== P16851 (Alpha-amylase/trypsin inhibitor CM2), Triticum aestivum ==

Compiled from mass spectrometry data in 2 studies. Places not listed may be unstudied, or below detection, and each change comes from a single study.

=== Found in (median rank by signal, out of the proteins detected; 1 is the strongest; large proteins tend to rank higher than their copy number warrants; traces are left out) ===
wheat flour; #4 of 1900 (1 study)
sourdough bread (microbial community with Triticum aestivum); #7 of 1800 (1 study)
yeast bread (Triticum aestivum with Saccharomyces cerevisiae); #7 of 1400 (1 study)
sourdough (microbial community with Triticum aestivum); #11 of 2500 (1 study)

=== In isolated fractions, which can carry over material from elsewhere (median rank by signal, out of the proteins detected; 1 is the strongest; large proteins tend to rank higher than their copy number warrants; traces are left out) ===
grain, chloroform-methanol extract; #2 of 140 (1 study)